## SUPT4H1 – Transcription elongation factor SPT4, Gallus gallus

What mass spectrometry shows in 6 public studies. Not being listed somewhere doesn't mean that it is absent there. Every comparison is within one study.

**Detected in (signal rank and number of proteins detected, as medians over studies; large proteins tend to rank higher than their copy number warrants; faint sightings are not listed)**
- chondrogenic micromass culture | #2400 of 5900 (1 study)
- liver | #2800 of 5300 (1 study)
- brain | #3900 of 6300 (1 study)
- bursa of Fabricius (Gallus gallus with Reticuloendotheliosis virus) | #3900 of 5600 (1 study)
- midbrain | #4000 of 5800 (1 study)

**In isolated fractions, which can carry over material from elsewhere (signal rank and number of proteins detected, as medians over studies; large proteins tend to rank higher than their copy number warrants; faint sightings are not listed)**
- DT40 cells, chromatin | #1100 of 4200 (1 study)

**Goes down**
- day 15 vs day 1 of chondrogenic culture — chondrogenic micromass cultures from chicken embryonic limb bud chondroprogenitor cells — 2× (n=3)